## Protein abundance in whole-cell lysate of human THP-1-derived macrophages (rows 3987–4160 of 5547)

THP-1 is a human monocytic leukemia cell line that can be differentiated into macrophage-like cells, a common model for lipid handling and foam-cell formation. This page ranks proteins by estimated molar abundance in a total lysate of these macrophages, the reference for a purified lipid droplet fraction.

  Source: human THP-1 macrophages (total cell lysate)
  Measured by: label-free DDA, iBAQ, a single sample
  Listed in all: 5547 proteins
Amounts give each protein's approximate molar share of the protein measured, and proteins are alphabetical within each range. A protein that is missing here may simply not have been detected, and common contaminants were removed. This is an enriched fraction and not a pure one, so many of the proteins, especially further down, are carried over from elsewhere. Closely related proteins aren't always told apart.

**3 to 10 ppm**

| gene name | protein id | protein name |
| --- | --- | --- |
| ABHD6 | Q9BV23 | Monoacylglycerol lipase ABHD6 |
| AHCTF1 | Q8WYP5 | Protein ELYS |
| AKAP1 | Q92667 | A-kinase anchor protein 1, mitochondrial |
| AKT2 | P31751 | RAC-beta serine/threonine-protein kinase |
| ALDH3B1/ALDH3B2 | P43353 | Aldehyde dehydrogenase family 3 member B1 |
| ANKRD28 | O15084 | Serine/threonine-protein phosphatase 6 regulatory ankyrin repeat subunit A |
| ARHGAP35 | Q9NRY4 | Rho GTPase-activating protein 35 |
| ATP2B4 | P23634 | Plasma membrane calcium-transporting ATPase 4 |
| ATP2C1 | P98194 | Calcium-transporting ATPase type 2C member 1 |
| AUH | Q13825 | Methylglutaconyl-CoA hydratase, mitochondrial |
| BAG1 | Q99933 | BAG family molecular chaperone regulator 1 |
| BAZ1A | Q9NRL2 | Bromodomain adjacent to zinc finger domain protein 1A |
| BIN1 | O00499 | Myc box-dependent-interacting protein 1 |
| BLTP3A | Q6BDS2 | Bridge-like lipid transfer protein family member 3A |
| C18orf32 | Q8TCD1 | UPF0729 protein C18orf32 |
| C2CD2L | O14523 | Phospholipid transfer protein C2CD2L |
| CBX8 | Q9HC52 | Chromobox protein homolog 8 |
| CDC20 | Q12834 | Cell division cycle protein 20 homolog |
| CDC40 | O60508 | Pre-mRNA-processing factor 17 |
| CHAMP1 | Q96JM3 | Chromosome alignment-maintaining phosphoprotein 1 |
| CHM | P24386 | Rab proteins geranylgeranyltransferase component A 1 |
| CLCN6 | P51797 | H(+)/Cl(-) exchange transporter 6 |
| CLN5 | O75503 | Bis(monoacylglycero)phosphate synthase CLN5 |
| CLP1 | Q92989 | Polyribonucleotide 5'-hydroxyl-kinase Clp1 |
| COG3 | Q96JB2 | Conserved oligomeric Golgi complex subunit 3 |
| COG7 | P83436 | Conserved oligomeric Golgi complex subunit 7 |
| COG8 | Q96MW5 | Conserved oligomeric Golgi complex subunit 8 |
| CPD | O75976 | Carboxypeptidase D |
| CRNKL1 | Q9BZJ0 | Crooked neck-like protein 1 |
| CRYBB1 | P53674 | Beta-crystallin B1 |
| CSF1R | P07333 | Macrophage colony-stimulating factor 1 receptor |
| CSNK1D | P48730 | Casein kinase I isoform delta |
| CTR9 | Q6PD62 | RNA polymerase-associated protein CTR9 homolog |
| CWC27 | Q6UX04 | Spliceosome-associated protein CWC27 homolog |
| CYRIA | Q9H0Q0 | CYFIP-related Rac1 interactor A |
| DAPK3 | O43293 | Death-associated protein kinase 3 |
| DDX10 | Q13206 | Probable ATP-dependent RNA helicase DDX10 |
| DDX50 | Q9BQ39 | ATP-dependent RNA helicase DDX50 |
| DDX52 | Q9Y2R4 | Probable ATP-dependent RNA helicase DDX52 |
| DGUOK | Q16854 | Deoxyguanosine kinase, mitochondrial |
| DHPS | P49366 | Deoxyhypusine synthase |
| DIP2B | Q9P265 | Disco-interacting protein 2 homolog B |
| DIS3L2 | Q8IYB7 | DIS3-like exonuclease 2 |
| DLG1 | Q12959 | Disks large homolog 1 |
| DNAJB12 | Q9NXW2 | DnaJ homolog subfamily B member 12 |
| DNAJC17 | Q9NVM6 | DnaJ homolog subfamily C member 17 |
| DNAJC21 | Q5F1R6 | DnaJ homolog subfamily C member 21 |
| DOCK5 | Q9H7D0 | Dedicator of cytokinesis protein 5 |
| ECI2 | O75521 | Enoyl-CoA delta isomerase 2 |
| EIF4G3 | O43432 | Eukaryotic translation initiation factor 4 gamma 3 |
| ERBIN | Q96RT1 | Erbin |
| FAM210A | Q96ND0 | Protein FAM210A |
| FAM98C | Q17RN3 | Protein FAM98C |
| FASTKD2 | Q9NYY8 | FAST kinase domain-containing protein 2, mitochondrial |
| FBXL18 | Q96ME1 | F-box/LRR-repeat protein 18 |
| FCHSD1 | Q86WN1 | F-BAR and double SH3 domains protein 1 |
| FDX1 | P10109 | Adrenodoxin, mitochondrial |
| FECH | P22830 | Ferrochelatase, mitochondrial |
| FTO | Q9C0B1 | Alpha-ketoglutarate-dependent dioxygenase FTO |
| GEM/REM1/RRAD | P55040 | GTP-binding protein GEM |
| GEMIN2 | O14893 | Gem-associated protein 2 |
| GNL1 | P36915 | Guanine nucleotide-binding protein-like 1 |
| GNPDA2 | Q8TDQ7 | Glucosamine-6-phosphate deaminase 2 |
| HAUS1 | Q96CS2 | HAUS augmin-like complex subunit 1 |
| HDAC6 | Q9UBN7 | Protein deacetylase HDAC6 |
| HSCB | Q8IWL3 | Iron-sulfur cluster co-chaperone protein HscB |
| HSP90AA5P | Q58FG0 | Putative heat shock protein HSP 90-alpha A5 |
| IDUA | P35475 | Alpha-L-iduronidase |
| IGFBP3 | P17936 | Insulin-like growth factor-binding protein 3 |
| INSR | P06213 | Insulin receptor |
| INTS1 | Q8N201 | Integrator complex subunit 1 |
| INTS14 | Q96SY0 | Integrator complex subunit 14 |
| INTS4 | Q96HW7 | Integrator complex subunit 4 |
| INTS9 | Q9NV88 | Integrator complex subunit 9 |
| IRF2BP2 | Q7Z5L9 | Interferon regulatory factor 2-binding protein 2 |
| ITCH | Q96J02 | E3 ubiquitin-protein ligase Itchy homolog |
| ITPR2 | Q14571 | Inositol 1,4,5-trisphosphate-gated calcium channel ITPR2 |
| KRI1 | Q8N9T8 | Protein KRI1 homolog |
| LCLAT1 | Q6UWP7 | Lysocardiolipin acyltransferase 1 |
| LCMT1 | Q9UIC8 | Leucine carboxyl methyltransferase 1 |
| LEO1 | Q8WVC0 | RNA polymerase-associated protein LEO1 |
| LILRB4 | Q8NHJ6 | Leukocyte immunoglobulin-like receptor subfamily B member 4 |
| MAPK9 | P45984 | Mitogen-activated protein kinase 9 |
| MCEE | Q96PE7 | Methylmalonyl-CoA epimerase, mitochondrial |
| MCRIP2 | Q9BUT9 | MAPK regulated corepressor interacting protein 2 |
| MED22 | Q15528 | Mediator of RNA polymerase II transcription subunit 22 |
| METTL26 | Q96S19 | Methyltransferase-like 26 |
| MKLN1 | Q9UL63 | Muskelin |
| MKRN2 | Q9H000 | E3 ubiquitin-protein ligase makorin-2 |
| MPHOSPH6 | Q99547 | M-phase phosphoprotein 6 |
| MRPS18A | Q9NVS2 | Large ribosomal subunit protein mL66 |
| MRPS31 | Q92665 | Small ribosomal subunit protein mS31 |
| MTMR12 | Q9C0I1 | Myotubularin-related protein 12 |
| MTRR | Q9UBK8 | Methionine synthase reductase |
| MX1 | P20591 | Interferon-induced GTP-binding protein Mx1 |
| MYO1B | O43795 | Unconventional myosin-Ib |
| NAA35 | Q5VZE5 | N-alpha-acetyltransferase 35, NatC auxiliary subunit |
| NCF1C/NCF1/NCF1B | A8MVU1 | Putative neutrophil cytosol factor 1C |
| NCS1 | P62166 | Neuronal calcium sensor 1 |
| NDC1 | Q9BTX1 | Nucleoporin NDC1 |
| NISCH | Q9Y2I1 | Nischarin |
| NSRP1 | Q9H0G5 | Nuclear speckle splicing regulatory protein 1 |
| NXN | Q6DKJ4 | Nucleoredoxin |
| OTUD4 | Q01804 | OTU domain-containing protein 4 |
| PACSIN1 | Q9BY11 | Protein kinase C and casein kinase substrate in neurons protein 1 |
| PAK1IP1 | Q9NWT1 | p21-activated protein kinase-interacting protein 1 |
| PATL1 | Q86TB9 | Protein PAT1 homolog 1 |
| PGAP6 | Q9HCN3 | Post-GPI attachment to proteins factor 6 |
| PIK3C3 | Q8NEB9 | Phosphatidylinositol 3-kinase catalytic subunit type 3 |
| PIP5K1A | Q99755 | Phosphatidylinositol 4-phosphate 5-kinase type-1 alpha |
| PKP3 | Q9Y446 | Plakophilin-3 |
| PLA2G4C | Q9UP65 | Cytosolic phospholipase A2 gamma |
| PNPLA2 | Q96AD5 | Patatin-like phospholipase domain-containing protein 2 |
| POLR1G | O15446 | DNA-directed RNA polymerase I subunit RPA34 |
| PPHLN1 | Q8NEY8 | Periphilin-1 |
| PPP4R1 | Q8TF05 | Serine/threonine-protein phosphatase 4 regulatory subunit 1 |
| PPP6R2 | O75170 | Serine/threonine-protein phosphatase 6 regulatory subunit 2 |
| PRAM1 | Q96QH2 | PML-RARA-regulated adapter molecule 1 |
| PXK | Q7Z7A4 | PX domain-containing protein kinase-like protein |
| RBM5 | P52756 | RNA-binding protein 5 |
| REL | Q04864 | Proto-oncogene c-Rel |
| REXO4 | Q9GZR2 | RNA exonuclease 4 |
| RNF167 | Q9H6Y7 | E3 ubiquitin-protein ligase RNF167 |
| RNF220 | Q5VTB9 | E3 ubiquitin-protein ligase RNF220 |
| RPP38 | P78345 | Ribonuclease P protein subunit p38 |
| RPRD2 | Q5VT52 | Regulation of nuclear pre-mRNA domain-containing protein 2 |
| RRAGD | Q9NQL2 | Ras-related GTP-binding protein D |
| RRAS | P10301 | Ras-related protein R-Ras |
| RSRC2 | Q7L4I2 | Arginine/serine-rich coiled-coil protein 2 |
| SCAF4 | O95104 | SR-related and CTD-associated factor 4 |
| SCRIB | Q14160 | Protein scribble homolog |
| SDR39U1 | Q9NRG7 | Epimerase family protein SDR39U1 |
| SGSH | P51688 | N-sulphoglucosamine sulphohydrolase |
| SH3PXD2B | A1X283 | SH3 and PX domain-containing protein 2B |
| SLC23A2 | Q9UGH3 | Solute carrier family 23 member 2 |
| SLC33A1 | O00400 | Acetyl-coenzyme A transporter 1 |
| SLC44A1 | Q8WWI5 | Choline transporter-like protein 1 |
| SLC8A1 | P32418 | Sodium/calcium exchanger 1 |
| SLFN5 | Q08AF3 | Schlafen family member 5 |
| SP1 | P08047 | Transcription factor Sp1 |
| SPTLC2 | O15270 | Serine palmitoyltransferase 2 |
| STK11IP | Q8N1F8 | Serine/threonine-protein kinase 11-interacting protein |
| STK3 | Q13188 | Serine/threonine-protein kinase 3 |
| STK38 | Q15208 | Serine/threonine-protein kinase 38 |
| TBC1D1 | Q86TI0 | TBC1 domain family member 1 |
| TBC1D22A | Q8WUA7 | TBC1 domain family member 22A |
| TBC1D23 | Q9NUY8 | TBC1 domain family member 23 |
| THUMPD3 | Q9BV44 | tRNA (guanine(6)-N(2))-methyltransferase THUMP3 |
| TIMM21 | Q9BVV7 | Mitochondrial import inner membrane translocase subunit Tim21 |
| TMED3 | Q9Y3Q3 | Transmembrane emp24 domain-containing protein 3 |
| TMEM120A | Q9BXJ8 | Transmembrane protein 120A |
| TMEM161A | Q9NX61 | Transmembrane protein 161A |
| TMEM87A | Q8NBN3 | Transmembrane protein 87A |
| TP53I3 | Q53FA7 | Quinone oxidoreductase PIG3 |
| TRIM23 | P36406 | E3 ubiquitin-protein ligase TRIM23 |
| TRMT5 | Q32P41 | tRNA (guanine(37)-N(1))-methyltransferase |
| TRMT61A | Q96FX7 | tRNA (adenine(58)-N(1))-methyltransferase catalytic subunit TRMT61A |
| TSR1 | Q2NL82 | Pre-rRNA-processing protein TSR1 homolog |
| TTC39B | Q5VTQ0 | Tetratricopeptide repeat protein 39B |
| UBE2E2/UBE2E3 | Q96LR5 | Ubiquitin-conjugating enzyme E2 E2 |
| UNC119B | A6NIH7 | Protein unc-119 homolog B |
| UPF3B | Q9BZI7 | Regulator of nonsense transcripts 3B |
| UPRT | Q96BW1 | Uracil phosphoribosyltransferase homolog |
| URB1 | O60287 | Nucleolar pre-ribosomal-associated protein 1 |
| USP47 | Q96K76 | Ubiquitin carboxyl-terminal hydrolase 47 |
| USP8 | P40818 | Ubiquitin carboxyl-terminal hydrolase 8 |
| UTP4 | Q969X6 | U3 small nucleolar RNA-associated protein 4 homolog |
| VIRMA | Q69YN4 | Protein virilizer homolog |
| VPS26C | O14972 | Vacuolar protein sorting-associated protein 26C |
| WDR6 | Q9NNW5 | tRNA (34-2'-O)-methyltransferase regulator WDR6 |
| YLPM1 | P49750 | YLP motif-containing protein 1 |
| ZEB2 | O60315 | Zinc finger E-box-binding homeobox 2 |
| ZFTRAF1 | P0DTL6 | Zinc finger TRAF-type-containing protein 1 |
| ZNF428 | Q96B54 | Zinc finger protein 428 |